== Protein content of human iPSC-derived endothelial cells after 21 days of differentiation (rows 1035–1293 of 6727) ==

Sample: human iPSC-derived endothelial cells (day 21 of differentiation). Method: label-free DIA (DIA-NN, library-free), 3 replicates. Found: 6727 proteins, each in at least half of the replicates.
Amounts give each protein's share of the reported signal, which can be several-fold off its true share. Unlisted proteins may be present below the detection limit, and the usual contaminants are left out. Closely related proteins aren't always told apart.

Rank,Gene name,Protein name,Share (%)
1035,SNAP91/PICALM,Clathrin coat assembly protein AP180,0.013
1036,MTHFD2,"Bifunctional methylenetetrahydrofolate dehydrogenase/cyclohydrolase, mitochondrial",0.013
1037,MINPP1,Multiple inositol polyphosphate phosphatase 1,0.013
1038,CLEC14A,C-type lectin domain family 14 member A,0.013
1039,NIPSNAP1,Protein NipSnap homolog 1,0.013
1040,MMRN2,Multimerin-2,0.013
1041,PAFAH1B1,Platelet-activating factor acetylhydrolase IB subunit beta,0.013
1042,GPS1,COP9 signalosome complex subunit 1,0.013
1043,PSPC1,Paraspeckle component 1,0.013
1044,ARF6,ADP-ribosylation factor 6,0.013
1045,NCEH1,Neutral cholesterol ester hydrolase 1,0.013
1046,RAD23B,UV excision repair protein RAD23 homolog B,0.013
1047,DNAJC13,DnaJ homolog subfamily C member 13,0.013
1048,CSDE1,Cold shock domain-containing protein E1,0.013
1049,LAMA5,Laminin subunit alpha-5,0.013
1050,CBX1,Chromobox protein homolog 1,0.013
1051,UBE2D2,Ubiquitin-conjugating enzyme E2 D2,0.013
1052,DPM1,Dolichol-phosphate mannosyltransferase subunit 1,0.013
1053,ANO10,Anoctamin-10,0.013
1054,ELOVL5,Very long chain fatty acid elongase 5,0.013
1055,PSMD5,26S proteasome non-ATPase regulatory subunit 5,0.013
1056,TM9SF3,Transmembrane 9 superfamily member 3,0.013
1057,DNM2,Dynamin-2,0.013
1058,SERPINB9,Serpin B9,0.013
1059,PAPSS1,Bifunctional 3'-phosphoadenosine 5'-phosphosulfate synthase 1,0.013
1060,YWHAG,14-3-3 protein gamma,0.013
1061,SYPL1,Synaptophysin-like protein 1,0.013
1062,ASPH,Aspartyl/asparaginyl beta-hydroxylase,0.013
1063,BAX,Apoptosis regulator BAX,0.013
1064,GRHPR,Glyoxylate reductase/hydroxypyruvate reductase,0.013
1065,LEMD2,LEM domain-containing protein 2,0.013
1066,API5,Apoptosis inhibitor 5,0.013
1067,PSMD14,26S proteasome non-ATPase regulatory subunit 14,0.013
1068,PDIA5,Protein disulfide-isomerase A5,0.013
1069,BAG2,BAG family molecular chaperone regulator 2,0.013
1070,RANBP1,Ran-specific GTPase-activating protein,0.013
1071,FKBP4,Peptidyl-prolyl cis-trans isomerase FKBP4,0.013
1072,SF3A3,Splicing factor 3A subunit 3,0.013
1073,STT3B,Dolichyl-diphosphooligosaccharide--protein glycosyltransferase subunit STT3B,0.013
1074,PCMT1,Protein-L-isoaspartate(D-aspartate) O-methyltransferase,0.013
1075,LSM2,U6 snRNA-associated Sm-like protein LSm2,0.013
1076,GNA13,Guanine nucleotide-binding protein subunit alpha-13,0.013
1077,CDH5,Cadherin-5,0.013
1078,ABHD10,"Palmitoyl-protein thioesterase ABHD10, mitochondrial",0.013
1079,ALDH1L2,Mitochondrial 10-formyltetrahydrofolate dehydrogenase,0.013
1080,CTNNBL1,Beta-catenin-like protein 1,0.013
1081,GPX8,Probable glutathione peroxidase 8,0.013
1082,SF3A1,Splicing factor 3A subunit 1,0.013
1083,ITGB6,Integrin beta-6,0.013
1084,SUN2,SUN domain-containing protein 2,0.013
1085,OCIAD1,OCIA domain-containing protein 1,0.013
1086,ADAM10,Disintegrin and metalloproteinase domain-containing protein 10,0.013
1087,PFN2,Profilin-2,0.013
1088,SLC16A3,Monocarboxylate transporter 4,0.013
1089,GNPNAT1,Glucosamine 6-phosphate N-acetyltransferase,0.013
1090,STK25/STK26/STK24,Serine/threonine-protein kinase 25,0.013
1091,PSMA1,Proteasome subunit alpha type-1,0.013
1092,NUDT5,ADP-sugar pyrophosphatase,0.013
1093,GYS1,"Glycogen [starch] synthase, muscle",0.013
1094,VPS4B,Vacuolar protein sorting-associated protein 4B,0.013
1095,CSNK2A1,Casein kinase II subunit alpha,0.013
1096,MRPL15,Large ribosomal subunit protein uL15m,0.013
1097,ANXA7,Annexin A7,0.013
1098,PALM2AKAP2,PALM2-AKAP2 fusion protein,0.013
1099,TMOD3,Tropomodulin-3,0.013
1100,ABRACL,Costars family protein ABRACL,0.013
1101,RAC2/RAC3/RAC1,Ras-related C3 botulinum toxin substrate 2,0.013
1102,BTF3L4,Transcription factor BTF3 homolog 4,0.013
1103,PDCD6IP,Programmed cell death 6-interacting protein,0.013
1104,DSP,Desmoplakin,0.013
1105,MRPL37,Large ribosomal subunit protein mL37,0.013
1106,UBE2M,NEDD8-conjugating enzyme Ubc12,0.013
1107,KDELR1,ER lumen protein-retaining receptor 1,0.013
1108,COPS3,COP9 signalosome complex subunit 3,0.013
1109,RHOA,Transforming protein RhoA,0.013
1110,PSMD9,26S proteasome non-ATPase regulatory subunit 9,0.013
1111,DYSF,Dysferlin,0.013
1112,PTGES2,Prostaglandin E synthase 2,0.013
1113,B3GAT3,Galactosylgalactosylxylosylprotein 3-beta-glucuronosyltransferase 3,0.013
1114,AP3M1,AP-3 complex subunit mu-1,0.013
1115,PDXK,Pyridoxal kinase,0.013
1116,CKAP5,Cytoskeleton-associated protein 5,0.013
1117,CBR1,Carbonyl reductase [NADPH] 1,0.012
1118,TWF2,Twinfilin-2,0.012
1119,CAP2,Adenylyl cyclase-associated protein 2,0.012
1120,KCTD12,BTB/POZ domain-containing protein KCTD12,0.012
1121,ARF5,ADP-ribosylation factor 5,0.012
1122,PPIC,Peptidyl-prolyl cis-trans isomerase C,0.012
1123,DNM1L,Dynamin-1-like protein,0.012
1124,ESYT2,Extended synaptotagmin-2,0.012
1125,ALCAM,CD166 antigen,0.012
1126,ANXA11,Annexin A11,0.012
1127,RALB,Ras-related protein Ral-B,0.012
1128,EIF1,Eukaryotic translation initiation factor 1,0.012
1129,SEPHS1,"Selenide, water dikinase 1",0.012
1130,MRPL11,Large ribosomal subunit protein uL11m,0.012
1131,CD44,CD44 antigen,0.012
1132,CUL2,Cullin-2,0.012
1133,POFUT2,GDP-fucose protein O-fucosyltransferase 2,0.012
1134,MMRN1,Multimerin-1,0.012
1135,EZR,Ezrin,0.012
1136,STIM1,Stromal interaction molecule 1,0.012
1137,LYPLA1,Acyl-protein thioesterase 1,0.012
1138,GOSR2,Golgi SNAP receptor complex member 2,0.012
1139,ARHGEF2,Rho guanine nucleotide exchange factor 2,0.012
1140,SCFD1,Sec1 family domain-containing protein 1,0.012
1141,PEPD,Xaa-Pro dipeptidase,0.012
1142,TPT1,Translationally-controlled tumor protein,0.012
1143,PRKACA/PRKACB,cAMP-dependent protein kinase catalytic subunit alpha,0.012
1144,RNPEPL1,Aminopeptidase RNPEPL1,0.012
1145,TOLLIP,Toll-interacting protein,0.012
1146,HCFC1,Host cell factor 1,0.012
1147,PPME1,Protein phosphatase methylesterase 1,0.012
1148,OLA1,Obg-like ATPase 1,0.012
1149,USP7,Ubiquitin carboxyl-terminal hydrolase 7,0.012
1150,EPDR1,Mammalian ependymin-related protein 1,0.012
1151,AKR7A2,Aflatoxin B1 aldehyde reductase member 2,0.012
1152,PSMB6,Proteasome subunit beta type-6,0.012
1153,GPAA1,GPI-anchor transamidase component GPAA1,0.012
1154,SAMM50,Sorting and assembly machinery component 50 homolog,0.012
1155,POGLUT1,Protein O-glucosyltransferase 1,0.012
1156,STOM,Stomatin,0.012
1157,ABCE1,ATP-binding cassette sub-family E member 1,0.012
1158,CYCS,Cytochrome c,0.012
1159,ATAD3A,ATPase family AAA domain-containing protein 3A,0.012
1160,SRSF10,Serine/arginine-rich splicing factor 10,0.012
1161,MTAP,S-methyl-5'-thioadenosine phosphorylase,0.012
1162,GMPS,GMP synthase [glutamine-hydrolyzing],0.012
1163,KPNA5/KPNA6/KPNA1,Importin subunit alpha-6,0.012
1164,APOBEC3C,DNA dC->dU-editing enzyme APOBEC-3C,0.012
1165,IMP3,U3 small nucleolar ribonucleoprotein protein IMP3,0.012
1166,DNAJA1,DnaJ homolog subfamily A member 1,0.012
1167,DDX46,Probable ATP-dependent RNA helicase DDX46,0.012
1168,CPT1A,"Carnitine O-palmitoyltransferase 1, liver isoform",0.012
1169,CD93,Complement component C1q receptor,0.012
1170,ATP6V1G1,V-type proton ATPase subunit G 1,0.012
1171,YIF1B,Protein YIF1B,0.012
1172,SCRN1,Secernin-1,0.012
1173,CD276,CD276 antigen,0.012
1174,PDP1,"[Pyruvate dehydrogenase [acetyl-transferring]]-phosphatase 1, mitochondrial",0.012
1175,FKBP8,Peptidyl-prolyl cis-trans isomerase FKBP8,0.012
1176,YWHAB,14-3-3 protein beta/alpha,0.012
1177,TMEM263,Transmembrane protein 263,0.012
1178,CSK,Tyrosine-protein kinase CSK,0.012
1179,ATAD1,Outer mitochondrial transmembrane helix translocase,0.012
1180,PPP1R18,Phostensin,0.012
1181,HSPA13,Heat shock 70 kDa protein 13,0.012
1182,SUCLG1,"Succinate--CoA ligase [ADP/GDP-forming] subunit alpha, mitochondrial",0.012
1183,PLCG1,"1-phosphatidylinositol 4,5-bisphosphate phosphodiesterase gamma-1",0.012
1184,ARPC1A,Actin-related protein 2/3 complex subunit 1A,0.012
1185,IARS2,"Isoleucine--tRNA ligase, mitochondrial",0.012
1186,OXSR1,Serine/threonine-protein kinase OSR1,0.012
1187,POFUT1,GDP-fucose protein O-fucosyltransferase 1,0.012
1188,MICAL2,[F-actin]-monooxygenase MICAL2,0.012
1189,ADPGK,ADP-dependent glucokinase,0.012
1190,DNAJC3,DnaJ homolog subfamily C member 3,0.012
1191,MAN2A1,Alpha-mannosidase 2,0.012
1192,ATP2B4,Plasma membrane calcium-transporting ATPase 4,0.012
1193,BLVRA,Biliverdin reductase A,0.011
1194,RDX,Radixin,0.011
1195,TSN,Translin,0.011
1196,UAP1,UDP-N-acetylhexosamine pyrophosphorylase,0.011
1197,HLA-G,"HLA class I histocompatibility antigen, alpha chain G",0.011
1198,TMED7,Transmembrane emp24 domain-containing protein 7,0.011
1199,SMN1,Survival motor neuron protein,0.011
1200,FARSA,Phenylalanine--tRNA ligase alpha subunit,0.011
1201,PIGS,GPI-anchor transamidase component PIGS,0.011
1202,OSTF1,Osteoclast-stimulating factor 1,0.011
1203,SRP68,Signal recognition particle subunit SRP68,0.011
1204,TST,Thiosulfate sulfurtransferase,0.011
1205,VKORC1L1,Vitamin K epoxide reductase complex subunit 1-like protein 1,0.011
1206,FAM120A,Constitutive coactivator of PPAR-gamma-like protein 1,0.011
1207,HMGCL,"Hydroxymethylglutaryl-CoA lyase, mitochondrial",0.011
1208,ATP5MJ,"ATP synthase F(0) complex subunit j, mitochondrial",0.011
1209,ARMCX2,Armadillo repeat-containing X-linked protein 2,0.011
1210,TOMM70,Mitochondrial import receptor subunit TOM70,0.011
1211,MFSD10,Major facilitator superfamily domain-containing protein 10,0.011
1212,FKBP3,Peptidyl-prolyl cis-trans isomerase FKBP3,0.011
1213,TIMM50,Mitochondrial import inner membrane translocase subunit TIM50,0.011
1214,EIF3I,Eukaryotic translation initiation factor 3 subunit I,0.011
1215,CENPV,Centromere protein V,0.011
1216,DNAJA2,DnaJ homolog subfamily A member 2,0.011
1217,LDHAL6B,L-lactate dehydrogenase A-like 6B,0.011
1218,UROD,Uroporphyrinogen decarboxylase,0.011
1219,PSMA3,Proteasome subunit alpha type-3,0.011
1220,CRK,Adapter molecule crk,0.011
1221,MESD,LRP chaperone MESD,0.011
1222,TIGAR,"Fructose-2,6-bisphosphatase TIGAR",0.011
1223,NPLOC4,Nuclear protein localization protein 4 homolog,0.011
1224,LTA4H,Leukotriene A-4 hydrolase,0.011
1225,CHD3/CHD4,Chromodomain-helicase-DNA-binding protein 3,0.011
1226,PARP1,Poly [ADP-ribose] polymerase 1,0.011
1227,MAP1S,Microtubule-associated protein 1S,0.011
1228,FARSB,Phenylalanine--tRNA ligase beta subunit,0.011
1229,EOGT,EGF domain-specific O-linked N-acetylglucosamine transferase,0.011
1230,KPNA2,Importin subunit alpha-1,0.011
1231,PDCD6,Programmed cell death protein 6,0.011
1232,TOR1A,Torsin-1A,0.011
1233,PABPC4,Polyadenylate-binding protein 4,0.011
1234,NUP160,Nuclear pore complex protein Nup160,0.011
1235,CCDC47,PAT complex subunit CCDC47,0.011
1236,LAMTOR3,Ragulator complex protein LAMTOR3,0.011
1237,H1-3,Histone H1.3,0.011
1238,PPA2,"Inorganic pyrophosphatase 2, mitochondrial",0.011
1239,EMG1,Ribosomal RNA small subunit methyltransferase NEP1,0.011
1240,COPS2,COP9 signalosome complex subunit 2,0.011
1241,ENTPD1,Ectonucleoside triphosphate diphosphohydrolase 1,0.011
1242,CPNE1,Copine-1,0.011
1243,FUBP3,Far upstream element-binding protein 3,0.011
1244,SLC7A5,Large neutral amino acids transporter small subunit 1,0.011
1245,ZW10,Centromere/kinetochore protein zw10 homolog,0.011
1246,TOP2B,DNA topoisomerase 2-beta,0.011
1247,BCAT2,"Branched-chain-amino-acid aminotransferase, mitochondrial",0.011
1248,EMC1,ER membrane protein complex subunit 1,0.011
1249,MYL9,Myosin regulatory light polypeptide 9,0.011
1250,CPPED1,Serine/threonine-protein phosphatase CPPED1,0.011
1251,NEXN,Nexilin,0.011
1252,PFKL,"ATP-dependent 6-phosphofructokinase, liver type",0.011
1253,PELP1,"Proline-, glutamic acid- and leucine-rich protein 1",0.011
1254,IGF2R,Cation-independent mannose-6-phosphate receptor,0.011
1255,MRPS17,Small ribosomal subunit protein uS17m,0.011
1256,POGLUT3,Protein O-glucosyltransferase 3,0.011
1257,SUGT1,Protein SGT1 homolog,0.011
1258,TIAL1,Nucleolysin TIAR,0.011
1259,EHD1,EH domain-containing protein 1,0.011
1260,PLAA,Phospholipase A-2-activating protein,0.011
1261,FBLIM1,Filamin-binding LIM protein 1,0.011
1262,WDR36,WD repeat-containing protein 36,0.011
1263,LPCAT2,Lysophosphatidylcholine acyltransferase 2,0.011
1264,ADSS2,Adenylosuccinate synthetase isozyme 2,0.011
1265,AGA,N(4)-(beta-N-acetylglucosaminyl)-L-asparaginase,0.011
1266,PTDSS1,Phosphatidylserine synthase 1,0.011
1267,NAP1L4,Nucleosome assembly protein 1-like 4,0.011
1268,MRPL40,Large ribosomal subunit protein mL40,0.011
1269,RIC8A,Chaperone Ric-8A,0.011
1270,MACF1,"Microtubule-actin cross-linking factor 1, isoforms 1/2/3/4/5",0.011
1271,SRRT,Serrate RNA effector molecule homolog,0.011
1272,FLII,Protein flightless-1 homolog,0.011
1273,MRPL39,Large ribosomal subunit protein mL39,0.011
1274,SMU1,WD40 repeat-containing protein SMU1,0.011
1275,NUP54,Nucleoporin p54,0.011
1276,SNRNP40,U5 small nuclear ribonucleoprotein 40 kDa protein,0.011
1277,XPOT,Exportin-T,0.011
1278,MLEC,Malectin,0.011
1279,SACM1L,Phosphatidylinositol-3-phosphatase SAC1,0.011
1280,NDUFV2,"NADH dehydrogenase [ubiquinone] flavoprotein 2, mitochondrial",0.011
1281,GYG1,Glycogenin-1,0.011
1282,PIGK,GPI-anchor transamidase,0.011
1283,PUM3,Pumilio homolog 3,0.011
1284,ACBD3,Golgi resident protein GCP60,0.011
1285,FBLN1,Fibulin-1,0.011
1286,SH3GL1,Endophilin-A2,0.011
1287,NUP155,Nuclear pore complex protein Nup155,0.011
1288,PPP2R2A,Serine/threonine-protein phosphatase 2A 55 kDa regulatory subunit B alpha isoform,0.01
1289,CSNK1A1,Casein kinase I isoform alpha,0.01
1290,TP53I3,Quinone oxidoreductase PIG3,0.01
1291,NT5DC2,5'-nucleotidase domain-containing protein 2,0.01
1292,SRP9,Signal recognition particle 9 kDa protein,0.01
1293,NMT1,Glycylpeptide N-tetradecanoyltransferase 1,0.01